== Homo sapiens Tumor necrosis factor receptor superfamily member 6B (TNFRSF6B) ==

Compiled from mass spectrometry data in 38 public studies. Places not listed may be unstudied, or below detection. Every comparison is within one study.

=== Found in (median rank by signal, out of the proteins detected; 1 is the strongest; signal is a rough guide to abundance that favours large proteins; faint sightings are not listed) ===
AsPC-1 cells — no. 1600 of 4000 (1 study)
colon cancer cells — no. 2300 of 6100 (1 study)
cholangiocytes — no. 3000 of 7500 (1 study)
SU.86.86 cells — no. 3400 of 7900 (1 study)
MIA PaCa-2 cells — no. 3200 of 5600 (8 studies, middle half 2100 to 4000)
HCT116 cells — no. 3900 of 6900 (4 studies, 3800 to 4300)
anterior lens capsule — no. 3600 of 5500 (1 study)
jejunal enteroids — no. 4000 of 6700 (1 study)
OVCAR-8 cells — no. 4100 of 6600 (1 study)
osteoblasts — no. 4300 of 7100 (1 study)
NCI-H2030 cells — no. 4200 of 6200 (1 study)
N/TERT-1 keratinocytes — no. 4800 of 6900 (1 study)

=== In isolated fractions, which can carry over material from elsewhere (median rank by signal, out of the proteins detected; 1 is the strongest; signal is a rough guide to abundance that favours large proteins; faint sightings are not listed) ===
MIA PaCa-2 cells, culture medium — no. 160 of 2500 (3 studies, 90 to 300)
AsPC-1 cells, culture medium — no. 260 of 1300 (1 study)
MIA PaCa-2 cells, cell surface — no. 280 of 1300 (1 study)
HCT116 cells, culture medium — no. 590 of 2500 (1 study)
SUIT-2 cells, culture medium — no. 540 of 1900 (1 study)
pancreatic cancer cell lines, culture medium — no. 1100 of 4100 (1 study)

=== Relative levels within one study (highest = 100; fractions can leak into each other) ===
BT-549 cells 100, HCC1569 cells 12, HCC1937 cells 10, HCC1187 cells 10, down to HCC1954 cells 9
SU.86.86 cells 100

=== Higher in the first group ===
interferon gamma vs untreated — cultured human brain endothelial cells — 2.2-fold (n=3)
PHD2 and GSTP1 double knockout vs control — human HT29 colorectal cancer cells — 5.9-fold (n=3)
CDS2 knockout vs control sgRNA — human NCI-H2030 lung cancer cells — 1.6-fold (n=4)
HPV8-E7 wild type vs empty vector — culture supernatant of human N/TERT keratinocytes grown on fibronectin — 1.7-fold (n=6)
JWJ-01-306 (5 days) vs DMSO — human pancreatic ductal adenocarcinoma cells — 1.8-fold (n=3)
sotorasib plus JWJ-01-306 vs sotorasib alone (5 days) — human pancreatic ductal adenocarcinoma cells — 1.8-fold (n=3)

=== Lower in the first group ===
gefitinib-resistant HCC827/GR vs parental HCC827 — human HCC827 lung adenocarcinoma cells — quantified only in HCC827 parental (n=3)
BRG1 knockout after 8 months vs early time point — human HCT116 colorectal cancer cells — 2.3-fold (n=2)
auxin-induced UPF1 depletion (12 h) vs DMSO — human HCT116 cells with auxin-inducible degron-tagged UPF1 — 1.5-fold (n=3)
auxin-induced UPF1 depletion (24 h) vs DMSO — human HCT116 cells with auxin-inducible degron-tagged UPF1 — 1.7-fold (n=4)
indisulam (24 h) vs DMSO — human HCT116 cells — 4.4-fold (n=6)
sotorasib (3 days) vs DMSO — human pancreatic ductal adenocarcinoma cells — 4.3-fold (n=3)
sotorasib (5 days) vs DMSO — human pancreatic ductal adenocarcinoma cells — 3.4-fold (n=3)
500 nM brequinar (7 days) vs DMSO — human PaTu-8902 pancreatic cancer cells — 1.4-fold (n=3)
5 uM brequinar (7 days) vs DMSO — human PaTu-8902 pancreatic cancer cells — 4.7-fold (n=3)

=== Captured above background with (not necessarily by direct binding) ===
nanoparticle set A enrichment vs no nanoparticles — human cerebrospinal fluid peptides in the flow-through of mixed-mode anion exchange glycopeptide enrichment — 8.3-fold (n=2)

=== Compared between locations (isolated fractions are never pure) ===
CAF secretome vs colorectal cancer cell secretome — Homo sapiens culture medium — 1.4-fold higher (n=9)